Chlamydomonas reinhardtii CHLRE_06g298650v5, RNA helicase

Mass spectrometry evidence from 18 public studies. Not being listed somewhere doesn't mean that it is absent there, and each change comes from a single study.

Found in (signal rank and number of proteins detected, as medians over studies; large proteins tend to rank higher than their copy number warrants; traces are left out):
cultured cells — #100 of 2400 (14 studies, middle half 78 to 140)

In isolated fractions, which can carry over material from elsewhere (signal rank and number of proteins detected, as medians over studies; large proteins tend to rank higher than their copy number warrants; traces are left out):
cilia — #18 of 1100 (1 study)
cultured cells, thylakoids — #75 of 2200 (1 study)
cultured cells, membranes — #97 of 1800 (1 study)
cultured cells, extracellular vesicles — #170 of 1400 (1 study)